A0A1D5PLQ2 (Fip1 domain-containing protein) in Gallus gallus

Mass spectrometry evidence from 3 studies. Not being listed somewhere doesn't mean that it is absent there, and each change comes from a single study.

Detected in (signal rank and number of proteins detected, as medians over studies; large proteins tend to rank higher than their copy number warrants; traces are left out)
- chondrogenic micromass culture: rank 2700 of 5900 (1 study)
- bursa of Fabricius (Gallus gallus with Reticuloendotheliosis virus): rank 3000 of 5600 (1 study)

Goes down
- day 15 vs day 1 of chondrogenic culture, in chondrogenic micromass cultures from chicken embryonic limb bud chondroprogenitor cells: quantified only in Day 1 (n=3)

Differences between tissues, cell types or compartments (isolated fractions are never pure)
- migrasomes (collagen) vs cell body, in Gallus gallus embryo cells: 3.7-fold lower (n=3)
- migrasomes (trypsin) vs cell body, in Gallus gallus embryo cells: 3.6-fold lower (n=2)